## sfxn-5 (Sideroflexin-5) in Caenorhabditis elegans

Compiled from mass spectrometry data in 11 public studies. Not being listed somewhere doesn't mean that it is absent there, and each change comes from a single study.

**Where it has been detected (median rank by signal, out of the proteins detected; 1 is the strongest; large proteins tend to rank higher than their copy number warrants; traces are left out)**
- young adult  #2200 of 5200 (2 studies, 1200 to 3200)
- whole organism  #2100 of 4200 (2 studies, 1600 to 2700)
- whole body  #2700 of 5300 (3 studies, 1300 to 3900)
- L4 larva  #3300 of 6000 (1 study)
- whole animal  #3700 of 5500 (2 studies, 3200 to 4100)

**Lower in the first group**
- UV-B (60 mJ/cm2, 6 h) vs mock treatment, in whole L1 larvae of Caenorhabditis elegans (wild type N2): 1.6-fold (n=5)
- added Sip1 vs no added chaperone, in insoluble fraction of lysate from non-synchronized hsp-17 deletion Caenorhabditis elegans heated at 37 °C: 3.4-fold (n=4)